Metabolites in cell pellets of Synechocystis sp. PCC 6803 glucose-tolerant substrain

Synechocystis sp. PCC 6803 is a unicellular model cyanobacterium. The GT-T substrain is a glucose-tolerant derivative that can grow on glucose as well as by photosynthesis. Flask-grown cells were centrifuged, and the pellets were extracted with 80% methanol for untargeted LC-MS/MS with spectral library matching.

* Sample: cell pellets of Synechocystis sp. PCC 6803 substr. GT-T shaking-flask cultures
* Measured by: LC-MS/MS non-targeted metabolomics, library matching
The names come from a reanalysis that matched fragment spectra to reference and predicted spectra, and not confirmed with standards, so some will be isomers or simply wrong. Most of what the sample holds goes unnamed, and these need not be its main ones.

* AMP
* Arginine
* gamma-Glutamylmethionine
* Lumichrome

The compounds named here are mostly primary metabolites such as AMP, arginine and gamma-glutamylmethionine. Library matching misses many compounds, so absence from the list should not be read as absence from the cells.